# Apolipoprotein M (Apom) in Mus musculus

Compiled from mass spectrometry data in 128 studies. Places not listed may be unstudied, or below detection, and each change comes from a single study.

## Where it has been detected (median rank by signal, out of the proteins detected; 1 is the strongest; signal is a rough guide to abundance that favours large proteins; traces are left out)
- amniotic fluid [#61 of 530 (1 study)]
- ascites [#110 of 1500 (2 studies, 100 to 120)]
- blood plasma [#88 of 440 (19 studies, middle half 70 to 110)]
- bloodstream-form parasites (Trypanosoma brucei brucei with Mus musculus) [#360 of 5300 (1 study)]
- blood serum [#100 of 350 (7 studies, 56 to 140)]
- efferent mesenteric lymph [#120 of 350 (1 study)]
- synovial fluid [#300 of 2000 (1 study)]
- afferent mesenteric lymph [#140 of 330 (1 study)]
- urine [#200 of 610 (3 studies, 81 to 360)]
- epididymal white adipose tissue [#800 of 5900 (2 studies, 540 to 1100)]
- subcutaneous white adipose tissue [#970 of 6900 (2 studies, 430 to 1500)]
- blood plasma (Mus musculus with Candida albicans) [#300 of 450 (1 study)]
- cerebrospinal fluid [#580 of 1500 (4 studies, 270 to 900)]
- adipose tissue [#1300 of 6500 (1 study)]
- bronchoalveolar lavage fluid [#560 of 1000 (2 studies, 440 to 680)]
- cardiac outflow tract [#1900 of 6200 (1 study)]
- reticulocytes [#1200 of 2500 (1 study)]
- visceral adipose tissue [#2800 of 8700 (1 study)]
- left atrium [#2300 of 5500 (1 study)]
- right atrium [#2300 of 5500 (1 study)]
- brain endothelial cells [#1800 of 3100 (1 study)]
- subcutaneous adipose tissue [#3000 of 8700 (1 study)]
- hepatocytes [#2900 of 7100 (2 studies, 1900 to 3900)]
- heart [#2400 of 4300 (10 studies, middle half 2100 to 2800)]
- cortico-hippocampal neurons [#2300 of 3800 (1 study)]
- brown adipose tissue [#2900 of 6000 (3 studies, 2100 to 3000)]
- liver [#2800 of 5500 (36 studies, middle half 2100 to 3200)]
- lung [#3500 of 7900 (7 studies, 1500 to 5400)]
- right ventricle [#2800 of 5100 (1 study)]
- cardiomyocytes [#3000 of 5500 (1 study)]
- left ventricle [#2900 of 5100 (2 studies, 2500 to 3300)]
- primary hepatocytes [#2900 of 4900 (2 studies, 2700 to 3200)]
- thoracic aorta [#3700 of 7900 (1 study)]
- heart left ventricle [#3100 of 5000 (3 studies, 2800 to 3200)]
- gonadal white adipocytes [#4100 of 7600 (1 study)]
- ovary [#3900 of 6900 (2 studies, 3700 to 4100)]
- posterior presomitic mesoderm [#4100 of 7400 (1 study)]
- kidney [#4400 of 7700 (4 studies, 3400 to 4600)]
- embryo [#3800 of 5700 (1 study)]
- anterior presomitic mesoderm [#4600 of 7500 (1 study)]
- sciatic nerve [#4500 of 7100 (2 studies, 4500 to 4600)]
- somites [#4700 of 7500 (1 study)]
- pancreas [#4900 of 7900 (1 study)]
- spleen [#5900 of 8700 (2 studies, 5800 to 6100)]

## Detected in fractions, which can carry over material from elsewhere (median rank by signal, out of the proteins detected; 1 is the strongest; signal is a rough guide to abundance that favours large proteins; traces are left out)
- blood serum, LDL [#8 of 400 (1 study)]
- blood serum, chylomicrons [#8 of 320 (1 study)]
- blood plasma, VLDL [#7 of 170 (1 study)]
- blood serum, VLDL [#23 of 960 (1 study)]
- blood serum, HDL [#27 of 610 (1 study)]
- blood serum, depleted of abundant proteins [#70 of 760 (2 studies, 57 to 83)]
- blood plasma, extracellular vesicles [#120 of 1500 (3 studies, 94 to 380)]

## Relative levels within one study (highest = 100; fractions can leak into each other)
- liver 100, kidney 53, brain 12

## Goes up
- DEN-induced tumor vs saline-treated liver, in mitochondria isolated from liver of adult C3H/HeJ mice: 3.8x (n=8)
- DEN-induced tumor vs nontumor tissue of DEN-treated mice, in mitochondria isolated from liver of adult C3H/HeJ mice: 3.2x (n=9)
- CCl4 vs olive oil control, in liver of male C57BL/6 mice: 1.3x (n=3)
- hepatocyte-specific Atg7 knockout vs control, in cytoplasmic fraction of livers from 3-month-old C57BL/6 mice: 5.7x
- cerulein-induced acute pancreatitis vs sham, in pancreas of mice: 3.5x (n=6)
- 24 h 2D culture of primary hepatocytes vs whole liver, in primary hepatocytes isolated from liver of adult male C57BL/6NTac mice and 2D-cultured vs liver of adult male C57BL/6NTac mice: quantified only in Cultured 24 h (n=8)
- Pkp2 conditional knockout vs control, in right ventricle of mice: 2.9x (n=5)
- proximal tubule megalin deletion vs Cre-negative control, before cardiac arrest and CPR, in 24 h urine collections from adult LRP2(fl/fl);apoE-Cre mice: 4.5x (n=2)

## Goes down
- high-fat diet vs chow diet, both without exercise, in blood plasma of male C57BL/6J mice: 1.9x (n=11)
- Candida albicans infection vs naive, in wild-type mice, in blood plasma of C57BL/6J wild-type mice: 3.2x (n=6)
- yeast infection (72 h) vs naive, in wild-type mice, in blood plasma of 8-week-old C57BL/6J wild-type mice: 3.2x (n=6)
- 5 days after Trypanosoma brucei brucei infection vs before infection, in haptoglobin-knockout mice, in blood plasma of haptoglobin-knockout mice: 1.7x (n=4)
- 12 days after Trypanosoma brucei brucei infection vs before infection, in control Black mice, in blood plasma of C57BL/6 (Black) mice: 2.5x (n=3)
- 12 days after Trypanosoma brucei brucei infection vs before infection, in haptoglobin-knockout mice, in blood plasma of haptoglobin-knockout mice: 1.7x (n=3)
- malaria-associated ARDS at 7 days post-infection vs uninfected control, in serum of adult male DBA/2 mice: 1.7x (n=4)
- malaria-associated ARDS at 9 days post-infection vs uninfected control, in serum of adult male DBA/2 mice: 2.4x (n=4)
- malaria-associated ARDS at 9 days post-infection vs uninfected control, in DTT/ACN-treated serum of adult male DBA/2 mice: 4.4x (n=4)
- malaria-associated ARDS at 7 days post-infection vs uninfected control, in TCA/acetone-precipitated serum of adult male DBA/2 mice: 1.7x (n=4)
- malaria-associated ARDS at 9 days post-infection vs uninfected control, in TCA/acetone-precipitated serum of adult male DBA/2 mice: 1.7x (n=4)
- LPS (48 h) vs unchallenged, wild type mice, in bronchoalveolar lavage fluid of mice: 3.4x
- AAV wild-type Rbm20 vs PBS, in wild-type mice, in hearts of mice: 1.3x (n=4)
- 4 weeks vs 1 week of age, in kidney of C57BL/6J mice: 1.7x (n=10)
- NPLC0393 vs no NPLC0393, both with CCl4, in liver of male C57BL/6 mice: 1.5x (n=3)
- liver-specific Lonp1 knockout vs wild type, in liver of mice: 3.3x (n=3)
- high-fat diet vs low-fat diet, in liver of mice: 2.2x (n=5)
- Nedd4-2 conditional knockout vs control, both on vehicle food, in lungs of adult mice with doxycycline-inducible Nedd4-2 deletion in lung epithelial cells and littermate controls: 1.6x (n=8)

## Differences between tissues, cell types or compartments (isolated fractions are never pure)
- kidney vs brain, in Mus musculus: 4.4x higher (n=2)
- liver vs brain, in Mus musculus: 8.4x higher (n=2)